## PPFIA2 (PTPRF interacting protein alpha 2) in Macaca fascicularis [A0A2K5UXM0]

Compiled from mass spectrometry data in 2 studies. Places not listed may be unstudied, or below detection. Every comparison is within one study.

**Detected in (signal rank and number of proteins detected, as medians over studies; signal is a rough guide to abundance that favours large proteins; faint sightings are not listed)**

- cerebral cortex	#740 of 5300 (1 study)
- spinal cord	#2100 of 5200 (1 study)

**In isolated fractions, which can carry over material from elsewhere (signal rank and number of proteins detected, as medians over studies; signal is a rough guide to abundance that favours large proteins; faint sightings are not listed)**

- cerebral cortex, synaptosomes	#1400 of 7900 (1 study)